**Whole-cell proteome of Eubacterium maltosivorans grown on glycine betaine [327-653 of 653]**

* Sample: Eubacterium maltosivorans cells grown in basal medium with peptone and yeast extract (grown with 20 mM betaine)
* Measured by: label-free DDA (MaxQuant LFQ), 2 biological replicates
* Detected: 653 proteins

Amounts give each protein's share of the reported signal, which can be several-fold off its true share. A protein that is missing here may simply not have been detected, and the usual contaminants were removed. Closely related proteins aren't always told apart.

YI_8800 (v-type atp synthase regulatory subunit b/beta): 120 ppm; YI_9170 (nadph-dependent fmn reductase-like): 120 ppm; YI_17260 (pyridoxal phosphate-dependent transferase): 120 ppm; YI_32930 (cysteine synthase): 120 ppm; YI_37300 (transcription antitermination protein nusg): 120 ppm; YI_10820 (s-adenosyl-l-methionine-dependent methyltransferase): 120 ppm; YI_4480 (electron transfer flavoprotein beta subunit): 120 ppm; YI_33050 (pyruvate carboxylase): 120 ppm; YI_19510 (dtdp-4-dehydrorhamnose reductase family): 110 ppm; YI_17150 (thiamin diphosphate-binding fold): 110 ppm; YI_14620 (s-ribosylhomocysteinase (luxs)): 110 ppm; YI_34820 (ribosomal protein s21): 110 ppm; YI_4100 (thioredoxin-like [2fe-2s] ferredoxin): 110 ppm; YI_6650 (consensus disorder prediction): 110 ppm; YI_25970 (nadph-dependent fmn reductase-like): 110 ppm; YI_5660 (ribonucleotide reductase adenosylcobalamin-dependent): 110 ppm; YI_30010 (glucosamine-fructose-6-phosphate aminotransferase isomerising): 110 ppm; YI_2560 (alcohol dehydrogenase iron-type/glycerol dehydrogenase glda): 110 ppm; YI_14810 (nadph-dependent fmn reductase-like): 110 ppm; YI_16820 (glycogen/starch/alpha-glucan phosphorylase): 110 ppm; YI_38680 (peptidase m18): 110 ppm; YI_33020 (3-phosphoshikimate 1-carboxyvinyltransferase): 110 ppm.
YI_9050 (peptidase m20/dape ygey): 110 ppm; YI_6280 (uncharacterised protein family upf0047): 110 ppm; YI_24050 (histidinol dehydrogenase monofunctional): 100 ppm; YI_35270 (glutamate:g-aminobutyrate antiporter): 100 ppm; YI_33260 (hypothetical protein): 100 ppm; YI_26540 (dna polymerase iii beta sliding clamp): 100 ppm; YI_20910 (ribosomal protein l16): 100 ppm; YI_33870 (xanthine phosphoribosyltransferase): 100 ppm; YI_40290 (carbohydrate kinase fggy): 100 ppm; YI_26260 (fad dependent protein): 100 ppm; QCT73697.1 (ATP-dependent Clp endopeptidase proteolytic subunit ClpP): 100 ppm; YI_28050 (crispr-associated protein cas5 halma): 100 ppm; YI_21060 (alpha/beta knot methyltransferases): 97 ppm; YI_18300 (ppx/gppa phosphatase): 97 ppm; YI_9460 (uridylate kinase): 96 ppm, seen in 1 of 2; YI_800 (degv): 95 ppm; YI_33770 (consensus disorder prediction): 94 ppm; YI_30730 (aldolase-type tim barrel): 93 ppm; YI_8850 (v-type atpase v0 complex 116kda subunit family): 93 ppm; YI_9090 (alpha-helical ferredoxin): 93 ppm; YI_10980 (transcriptional regulator taco1-like): 92 ppm; YI_16330 (adenylosuccinate lyase): 91 ppm.
YI_24340 (nitrite/sulphite reductase 4fe-4s domain): 91 ppm; YI_35200 (shikimate dehydrogenase): 91 ppm; YI_26090 (trimethylamine methyltransferase): 90 ppm; YI_31880 (thioredoxin reductase): 90 ppm; YI_11780 (trimethylamine methyltransferase): 89 ppm; YI_21760 (nucleotide-diphospho-sugar transferases): 89 ppm; YI_38160 (metallo-beta-lactamase): 89 ppm; YI_10220 (serine o-acetyltransferase): 88 ppm; YI_22950 (peptidase s49 serine-peptidase prokaryotes): 86 ppm; YI_24740 (branched-chain amino acid aminotransferase ii): 85 ppm; YI_7880 (peptidase c69 dipeptidase a): 85 ppm; YI_27810 (s-adenosyl-l-methionine-dependent methyltransferase): 84 ppm; YI_35540 (pyrroline-5-carboxylate reductase): 82 ppm; YI_40540 (phosphotransferase system sugar-specific permease eiia type 1): 82 ppm; YI_11980 (acetolactate synthase large subunit biosynthetic): 81 ppm; YI_8450 (methylenetetrahydrofolate reductase): 80 ppm; YI_25580 (peptidase family s66): 80 ppm; YI_13670 (glutamine amidotransferase): 79 ppm; YI_10270 (prokaryotic membrane lipoprotein lipid attachment site profile.): 78 ppm; YI_9680 (diaminopimelate decarboxylase lysa): 78 ppm; YI_33560 (tetrapyrrole methylase): 77 ppm; YI_39820 (arginine repressor): 76 ppm.
YI_7580 (pirin): 76 ppm; YI_26580 (dna gyrase subunit a): 75 ppm; YI_24660 (pyridoxal phosphate-dependent transferase): 75 ppm; YI_15970 (peptidase m20c xaa-his dipeptidase): 75 ppm; YI_25360 (d-isomer specific 2-hydroxyacid dehydrogenase catalytic domain): 74 ppm; YI_22330 (aldolase-type tim barrel): 74 ppm; YI_20890 (30s ribosomal protein s17): 74 ppm; YI_7670 (enoyl-(acyl carrier protein) reductase): 74 ppm; YI_30350 (d-isomer specific 2-hydroxyacid dehydrogenase catalytic domain): 73 ppm; YI_9040 (aspartate/ornithine carbamoyltransferase): 73 ppm; YI_15830 (homoserine dehydrogenase): 71 ppm; YI_6990 (translation initiation factor 3): 71 ppm; YI_24100 (aldolase-type tim barrel): 70 ppm; YI_40560 (amidohydrolase): 70 ppm; YI_17300 (cysteine-trna ligase): 70 ppm; YI_36880 (ddh domain): 69 ppm; YI_33620 (consensus disorder prediction): 69 ppm; YI_14690 (thymidylate synthase thyx): 69 ppm; YI_8510 (act domain): 68 ppm; YI_32730 (nagb/rpia transferase-like): 67 ppm; YI_25040 (transcriptional regulator spx/mgsr): 67 ppm; YI_35860 (trimethylamine methyltransferase): 64 ppm.
YI_19270 (abc-type amino acid transport system atpase component hisp-type): 64 ppm; YI_35550 (glycoside hydrolase superfamily): 64 ppm; YI_30750 (c1.5.6: had beta-pgm phosphatase like): 63 ppm; YI_38270 (nusb antitermination factor): 62 ppm; YI_18390 (ribose-phosphate pyrophosphokinase bacterial-type): 62 ppm; YI_220 (coa-transferase family iii): 62 ppm; YI_13410 (guanylate kinase/l-type calcium channel beta subunit): 61 ppm; YI_24060 (pyridoxal phosphate-dependent transferase): 61 ppm; YI_17850 (alanine-trna ligase eukaryota/bacteria): 61 ppm; YI_30700 (alkaline shock protein asp23): 60 ppm; YI_3160 (malic oxidoreductase): 59 ppm; YI_9520 (dna topoisomerase i type ia): 59 ppm; YI_30840 (arginine deiminase): 58 ppm; YI_33850 (rna polymerase sigma-b/f/g type): 58 ppm; YI_16290 (abc transporter-like): 58 ppm; YI_34070 (amidohydrolase 3): 58 ppm; YI_7310 (citrate synthase bacterial-type): 56 ppm; YI_28020 (crispr-associated protein cas6): 56 ppm; YI_28340 (pyridoxal phosphate-dependent transferase): 56 ppm; YI_21660 (mta/sah nucleosidase): 56 ppm; YI_37030 (hpr(ser) kinase/phosphorylase): 56 ppm; YI_27800 (mfs transporter superfamily): 56 ppm.
YI_15960 (cgcaxxgcc motif): 56 ppm; YI_33610 (cobinamide kinase/cobinamide phosphate guanyltransferase): 56 ppm; YI_17970 (enoyl-(acyl carrier protein) reductase): 55 ppm; YI_15420 (uvrabc system subunit a): 55 ppm; YI_34120 (dna helicase subunit adda): 55 ppm; YI_37210 (protein of unknown function duf3842): 54 ppm; YI_25270 (d-isomer specific 2-hydroxyacid dehydrogenase catalytic domain): 54 ppm; YI_36210 (hypothetical protein): 54 ppm; YI_20220 (s-adenosyl-l-methionine-dependent methyltransferase): 53 ppm; YI_9900 (consensus disorder prediction): 53 ppm; YI_21190 (atpase dynein-related aaa domain): 52 ppm; YI_22100 (fumarylacetoacetase-like c-terminal): 51 ppm; YI_21770 (udp-glucose 6-dehydrogenase bacterial type): 51 ppm; YI_490 (toxic anion resistance): 51 ppm; YI_6590 (argininosuccinate lyase): 50 ppm; YI_6920 (phenylalanine-trna ligase class iic beta subunit): 50 ppm; YI_32770 (phosphoglycerate mutase 2 3-bisphosphoglycerate-independent): 49 ppm; YI_18250 (type iii pantothenate kinase): 49 ppm; YI_36730 (trna-guanine transglycosylase): 49 ppm, seen in 1 of 2; YI_36800 (protein translocase subunit seca): 49 ppm; YI_20850 (ribosomal protein s14 type z): 48 ppm; YI_30900 (alpha-d-phosphohexomutase alpha/beta/alpha i/ii/iii): 48 ppm.
YI_21120 (transcription regulator hth gntr): 48 ppm; YI_26120 (trimethylamine methyltransferase): 47 ppm; YI_4380 (carbohydrate kinase fggy): 47 ppm; YI_9080 (metal-dependent hydrolase): 47 ppm; YI_26240 (methionine-trna synthetase type 2): 47 ppm; YI_24030 (histidine-trna ligase/atp phosphoribosyltransferase regulatory subunit): 47 ppm; YI_22560 (methyltransferase class b): 47 ppm; YI_9110 (selenium-dependent xanthine dehydrogenase): 47 ppm; YI_12020 (homoaconitase/3-isopropylmalate dehydratase large subunit prokaryotic): 46 ppm; YI_3300 (tgs-like): 46 ppm; YI_15490 (peptidase m24): 45 ppm; YI_26310 (heat shock protein hsp33): 44 ppm; QCT70900.1 (flavin reductase): 44 ppm; YI_16500 (amidophosphoribosyltransferase): 44 ppm; YI_22570 (alpha/beta hydrolase fold): 43 ppm; YI_34810 (glutathione peroxidase): 43 ppm; QCT70416.1 (transcriptional repressor LexA): 42 ppm; YI_1010 (carbohydrate kinase fggy): 42 ppm; YI_1050 (pbp domain): 42 ppm; YI_37840 (high-affinity branched-chain amino acid transport atp-binding protein): 41 ppm; YI_36810 (peptide chain release factor 2): 41 ppm; YI_21360 (diol dehydratase-reactivating factor alpha subunit): 41 ppm.
YI_26470 (pyridine nucleotide disulphide reductase class-i signature): 40 ppm; YI_25470 (s-adenosyl-l-methionine-dependent methyltransferase): 40 ppm; YI_29500 (peptide/nickel binding protein mppa-type): 40 ppm; YI_12190 (hypothetical protein): 40 ppm; YI_24110 (histidine biosynthesis bifunctional protein hisie): 39 ppm; YI_16870 (udp-n-acetylenolpyruvoylglucosamine reductase): 39 ppm; YI_15530 (signal transduction response regulator receiver domain): 38 ppm; YI_12000 (isopropylmalate dehydrogenase): 38 ppm; YI_30480 (hexapeptide repeat): 38 ppm; YI_6930 (phenylalanine-trna ligase alpha chain 1 bacterial): 38 ppm; YI_16340 (pyridoxal phosphate-dependent transferase): 38 ppm; YI_20800 (ribosomal protein l30 bacterial-type): 37 ppm; YI_1170 (rmlc-like jelly roll fold): 37 ppm; YI_12010 (aconitase/3-isopropylmalate dehydratase swivel): 37 ppm; YI_19450 (glycosyltransferase wbsx): 36 ppm; QCT73589.1 (RNA polymerase sigma factor RpoD): 36 ppm; YI_13280 (uncharacterised protein dhak domain): 36 ppm; YI_17790 (ribonuclease j bacteria): 36 ppm; QCT73228.1 (homocysteine methyltransferase): 36 ppm; YI_33460 (transcription regulator hth gntr): 35 ppm; YI_19240 (peptidase s58 dmpa): 34 ppm; YI_39430 (tryptophan synthase beta chain-like): 34 ppm.
YI_9150 (glutaminase): 33 ppm; YI_15840 (threonine synthase-like): 33 ppm, seen in 1 of 2; YI_37060 (peptide chain release factor 1): 33 ppm, seen in 1 of 2; YI_33030 (chorismate synthase): 33 ppm; YI_37340 (ribosomal protein l7/l12): 33 ppm, seen in 1 of 2; YI_28270 (glycerol-1-phosphate dehydrogenase): 32 ppm; YI_32920 (lema): 31 ppm, seen in 1 of 2; YI_24630 (cobalamin (vitamin b12)-binding domain): 31 ppm; YI_8490 (glutamine-trna synthetase): 31 ppm; YI_19630 (glycosyl hydrolase all-beta): 31 ppm; QCT72969.1 (hypothetical protein CPZ25_017090): 31 ppm; YI_35570 (trna threonylcarbamoyl adenosine modification protein tsab): 31 ppm; YI_36960 (prokaryotic membrane lipoprotein lipid attachment site profile.): 31 ppm, seen in 1 of 2; YI_35650 (dj-1/pfpi): 30 ppm; YI_18430 (udp-n-acetylmuramate--l-alanine ligase): 30 ppm; YI_36890 (pyridoxal phosphate-dependent transferase): 29 ppm; YI_37800 (prokaryotic membrane lipoprotein lipid attachment site profile.): 29 ppm, seen in 1 of 2; YI_6420 (metallo-beta-lactamase): 28 ppm, seen in 1 of 2; YI_930 (d-isomer specific 2-hydroxyacid dehydrogenase catalytic domain): 27 ppm, seen in 1 of 2; YI_6910 (dna recombination-mediator protein a): 27 ppm; YI_17870 (hypothetical protein): 27 ppm, seen in 1 of 2; YI_13630 (phosphomethylpyrimidine synthase (thic)): 27 ppm.
QCT73632.1 (ATP-dependent metallopeptidase FtsH/Yme1/Tma family protein): 27 ppm; YI_27210 (trimethylamine methyltransferase): 26 ppm; YI_21680 (hypothetical protein): 26 ppm; YI_12050 (trna-specific adenosine deaminase): 26 ppm; YI_17570 (aldolase-type tim barrel): 26 ppm; YI_16360 (ribonuclease y): 26 ppm; YI_31910 (acyl-acp thioesterase): 26 ppm, seen in 1 of 2; YI_38820 (consensus disorder prediction): 25 ppm, seen in 1 of 2; YI_37650 (tyrosine/serine-protein phosphatase iphp-type): 25 ppm, seen in 1 of 2; YI_1000 (nagb/rpia transferase-like): 25 ppm; YI_4140 (peptidase m20): 25 ppm, seen in 1 of 2; YI_27960 (pyridoxal phosphate-dependent transferase): 25 ppm, seen in 1 of 2; YI_17910 (transcription regulator rrf2-type): 24 ppm, seen in 1 of 2; YI_13370 (methionyl-trna formyltransferase): 24 ppm; YI_3250 (gtp-binding protein obg-type): 24 ppm; YI_38810 (peroxiredoxin ahpc-type): 23 ppm, seen in 1 of 2; YI_8110 (pyridoxamine kinase/phosphomethylpyrimidine kinase): 23 ppm, seen in 1 of 2; YI_38140 (alpha/beta hydrolase fold): 23 ppm; YI_25840 (restriction endonuclease type i hsdm): 23 ppm; YI_33780 (uncharacterised protein family upf0478): 22 ppm, seen in 1 of 2; YI_33220 (protein of unknown function duf1836): 22 ppm; YI_21300 (ethanolamine utilization protein eutn/carboxysome structural protein ccml): 22 ppm, seen in 1 of 2.
YI_24040 (atp phosphoribosyltransferase hisg short form): 22 ppm; YI_32790 (pyrophosphate-energised proton pump): 22 ppm, seen in 1 of 2; YI_8820 (v-type atpase subunit e): 22 ppm, seen in 1 of 2; YI_33840 (histidine kinase/hsp90-like atpase): 21 ppm; YI_22040 (dihydroorotate dehydrogenase class 1/ 2): 21 ppm, seen in 1 of 2; YI_5600 (udp-glucose 4-epimerase): 21 ppm; YI_1690 (hypothetical protein): 20 ppm; YI_17560 (dhak domain): 20 ppm; YI_15850 (homoserine kinase): 20 ppm, seen in 1 of 2; YI_3240 (ribosomal protein l27): 20 ppm, seen in 1 of 2; YI_19580 (glycosyl hydrolase all-beta): 20 ppm; YI_39600 (zinc finger dna glycosylase/ap lyase-type): 20 ppm; QCT71012.1 (RNA-binding protein): 19 ppm; YI_17110 (gmp synthase): 19 ppm, seen in 1 of 2; YI_39060 (abc transporter-like): 19 ppm, seen in 1 of 2; YI_35030 (zinc-finger nad-dependent dna ligase c4-type): 19 ppm; YI_11670 (degt/dnrj/eryc1/strs aminotransferase): 19 ppm, seen in 1 of 2; YI_9410 (consensus disorder prediction): 19 ppm, seen in 1 of 2; YI_2960 (1-deoxy-d-xylulose 5-phosphate reductoisomerase): 19 ppm; YI_29650 (pilus retraction protein pilt): 18 ppm; YI_16850 (rapz-like family): 18 ppm; YI_31920 (acyl transferase/acyl hydrolase/lysophospholipase): 18 ppm.
YI_37700 (chaperone dnaj): 18 ppm, seen in 1 of 2; YI_1200 (nickel insertion protein): 18 ppm, seen in 1 of 2; YI_28980 (ppx/gppa phosphatase): 18 ppm; YI_17750 (peptidase u32): 17 ppm; YI_26450 (parb/sulfiredoxin): 17 ppm, seen in 1 of 2; YI_2610 (acetyl-coa carboxylase biotin carboxylase): 17 ppm; YI_20770 (adenylate kinase/ump-cmp kinase): 17 ppm, seen in 1 of 2; QCT73698.1 (endopeptidase La): 17 ppm; YI_20130 (transaldolase/fructose-6-phosphate aldolase): 16 ppm; YI_33380 (precorrin-2 c(20)-methyltransferase): 16 ppm; YI_15770 (nicotinate-nucleotide pyrophosphorylase): 16 ppm, seen in 1 of 2; YI_32880 (alpha/beta hydrolase fold): 16 ppm, seen in 1 of 2; YI_4470 (transcription regulator hth gntr): 16 ppm, seen in 1 of 2; YI_9780 (udp-n-acetylmuramoylalanine-d-glutamate ligase): 16 ppm; YI_33180 (5-formyltetrahydrofolate cyclo-ligase): 15 ppm, seen in 1 of 2; YI_8970 (selenium-dependent molybdenum hydroxylase system protein yqeb family): 15 ppm, seen in 1 of 2; YI_2750 (single hybrid motif): 15 ppm; YI_22360 (glutamine synthetase glycine-rich site): 15 ppm; YI_13800 (sos response associated peptidase (srap)): 14 ppm; YI_14120 (bacteriophage/gene transfer agent portal protein): 14 ppm; YI_28280 (had-superfamily hydrolase subfamily iia): 14 ppm; YI_35390 (dna topoisomerase iii): 14 ppm.
YI_38360 (pyridine nucleotide disulphide reductase class-i signature): 14 ppm; YI_15860 (act domain): 14 ppm, seen in 1 of 2; YI_17130 (pyridine nucleotide-disulphide oxidoreductase class i): 13 ppm, seen in 1 of 2; YI_28990 (polyphosphate kinase): 13 ppm, seen in 1 of 2; YI_15340 (plp-binding barrel): 13 ppm, seen in 1 of 2; YI_2330 (four-carbon acid sugar kinase n-terminal domain): 13 ppm, seen in 1 of 2; YI_8160 (flavodoxin/nitric oxide synthase): 13 ppm, seen in 1 of 2; YI_14580 (7 8-dihydro-6-hydroxymethylpterin-pyrophosphokinase hppk): 12 ppm; YI_350 (serine dehydratase alpha subunit): 12 ppm, seen in 1 of 2; YI_33010 (3-dehydroquinate synthase arob): 12 ppm, seen in 1 of 2; YI_5780 (competence-induced protein cina): 12 ppm, seen in 1 of 2; YI_39910 (hypothetical protein): 12 ppm, seen in 1 of 2; YI_11810 (trimethylamine methyltransferase): 12 ppm, seen in 1 of 2; YI_1840 (transcription regulator hth deor-type conserved site): 11 ppm, seen in 1 of 2; YI_9100 (hydantoinase/dihydropyrimidinase): 11 ppm, seen in 1 of 2; YI_29690 (nickel insertion protein): 11 ppm; YI_250 (alpha-amylase thermostable): 11 ppm; YI_28210 (coenzyme f420:l-glutamate ligase-like domain): 11 ppm, seen in 1 of 2; YI_11940 (cytidylate kinase-like family): 11 ppm, seen in 1 of 2; YI_35190 (prokaryotic membrane lipoprotein lipid attachment site profile.): 11 ppm, seen in 1 of 2; YI_9430 (transcription termination/antitermination protein nusa bacterial): 10 ppm, seen in 1 of 2; YI_7810 (lumazine-binding protein): 10 ppm.
YI_2650 (aldolase-type tim barrel): 10 ppm, seen in 1 of 2; YI_8790 (atpase v1 complex subunit d): 10 ppm, seen in 1 of 2; YI_16460 (phosphoribosylglycinamide synthetase): 9.7 ppm, seen in 1 of 2; YI_1070 (molybdenum cofactor biosynthesis c): 9.4 ppm, seen in 1 of 2; YI_18400 (bifunctional udp-n-acetylglucosamine pyrophosphorylase/glucosamine-1-phosphate n-acetyltransferase): 9.4 ppm, seen in 1 of 2; YI_17480 (tagatose/fructose phosphokinase): 9 ppm; YI_13740 (cro/c1-type helix-turn-helix domain): 8.7 ppm, seen in 1 of 2; YI_9830 (ribosomal rna small subunit methyltransferase h): 8.7 ppm, seen in 1 of 2; YI_14570 (dihydropteroate synthase): 8.7 ppm, seen in 1 of 2; YI_40100 (signal-recognition particle receptor ftsy): 8.5 ppm, seen in 1 of 2; YI_2830 (gtp-binding protein enga): 8.5 ppm, seen in 1 of 2; YI_13210 (acetolactate synthase large subunit biosynthetic): 8.4 ppm; YI_33290 (methylthioadenosine phosphorylase (mtap)): 8.2 ppm, seen in 1 of 2; YI_33430 (phenylacetate-coa ligase): 8 ppm; YI_28660 (methionine synthase domain): 7.8 ppm, seen in 1 of 2; YI_22580 (p-type atpase): 7.8 ppm, seen in 1 of 2; YI_6630 (acetylglutamate kinase argb): 7.4 ppm, seen in 1 of 2; YI_24070 (imidazoleglycerol-phosphate dehydratase): 7.2 ppm, seen in 1 of 2; YI_16570 (enoyl-(acyl carrier protein) reductase): 7.1 ppm, seen in 1 of 2; YI_26570 (dna gyrase subunit b): 7.1 ppm, seen in 1 of 2; YI_6620 (arginine biosynthesis protein argj): 7.1 ppm, seen in 1 of 2; YI_12760 (phoh-like protein): 6.9 ppm, seen in 1 of 2.
YI_9880 ([fefe] hydrogenase group b1/b3): 6.8 ppm, seen in 1 of 2; YI_20020 (peptidase m20): 6.6 ppm, seen in 1 of 2; YI_13200 (acetolactate synthase small subunit): 6.6 ppm, seen in 1 of 2; YI_19210 (consensus disorder prediction): 6.6 ppm; YI_20050 (carbohydrate kinase fggy): 6.4 ppm, seen in 1 of 2; YI_20540 (2-isopropylmalate synthase): 6.4 ppm, seen in 1 of 2; YI_32910 (protein of unknown function duf2207 membrane): 6 ppm, seen in 1 of 2; YI_20060 (aldolase-type tim barrel): 5.6 ppm, seen in 1 of 2; YI_28350 (hd/pdease domain): 5.4 ppm, seen in 1 of 2; YI_17350 (consensus disorder prediction): 5.3 ppm, seen in 1 of 2; YI_30090 (trimethylamine methyltransferase): 5.3 ppm, seen in 1 of 2; YI_35960 (atpase aaa-type core): 5.2 ppm, seen in 1 of 2; YI_19590 (glycogen/starch/alpha-glucan phosphorylase): 4.6 ppm, seen in 1 of 2; YI_21420 (transcription regulator hth arac- type): 4.6 ppm, seen in 1 of 2; YI_2270 (decaprenyl diphosphate synthase-like): 4.4 ppm, seen in 1 of 2; YI_9800 (udp-n-acetylmuramoyl-tripeptide--d-alanyl-d-alanine ligase): 4 ppm, seen in 1 of 2; YI_13380 (peptide deformylase): 2.8 ppm, seen in 1 of 2; YI_830 (degt/dnrj/eryc1/strs aminotransferase): 2.7 ppm, seen in 1 of 2; YI_15590 (dna polymerase iii alpha subunit): 2.5 ppm, seen in 1 of 2.